== PE 22:6_24:6 ==

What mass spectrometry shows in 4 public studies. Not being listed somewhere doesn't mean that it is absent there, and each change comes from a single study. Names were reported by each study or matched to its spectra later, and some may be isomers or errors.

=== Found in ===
skeletal muscle (Mus musculus)	1 study
basal ganglia (Mus musculus)	1 study
cerebellum (Mus musculus)	1 study
cerebral cortex (Mus musculus)	1 study
hippocampus (Mus musculus)	1 study
hypothalamus (Mus musculus)	1 study
medulla (Mus musculus)	1 study
midbrain (Mus musculus)	1 study
olfactory bulb (Mus musculus)	1 study
pons (Mus musculus)	1 study
thalamus (Mus musculus)	1 study
brain (Mus musculus)	1 study
optic chiasm (Xenopus laevis)	1 study
optic tectum (Xenopus laevis)	1 study

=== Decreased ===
cerebral cortex of male and female C57BL/6NCrl mice | 16 weeks vs 3 weeks old | 2x (n=16)
skeletal muscle of 8-10 week old male C57BL/6J mice | Fads2 knockout vs wild type | 2.4x (n=3)